== MSH4 Geranylgeranyl transferase type-2 subunit beta, Sus scrofa ==

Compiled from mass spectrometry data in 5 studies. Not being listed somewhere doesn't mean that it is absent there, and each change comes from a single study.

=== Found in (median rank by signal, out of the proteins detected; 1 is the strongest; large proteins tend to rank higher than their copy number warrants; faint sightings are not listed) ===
- skeletal muscle  no. 710 of 3000 (1 study)
- pancreas  no. 1700 of 6000 (1 study)
- fermented sausage (Sus scrofa with Lactococcus lactis)  no. 1200 of 1900 (1 study)
- liver  no. 2700 of 5600 (1 study)
- longissimus dorsi muscle  no. 3400 of 5100 (1 study)

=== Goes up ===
- longissimus dorsi muscle of large-body Lijiang pigs; 6 months vs 0 months old, large-body Lijiang pigs: 4.4-fold (n=3)
- longissimus dorsi muscle of small-body Lijiang pigs; 6 months vs 0 months old, small-body Lijiang pigs: 5-fold (n=3)

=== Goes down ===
- skeletal muscle (tibialis cranialis) of 3.5-month-old pigs; Duchenne muscular dystrophy model (DMD exon 52 deletion) vs wild type: 1.6-fold (n=3)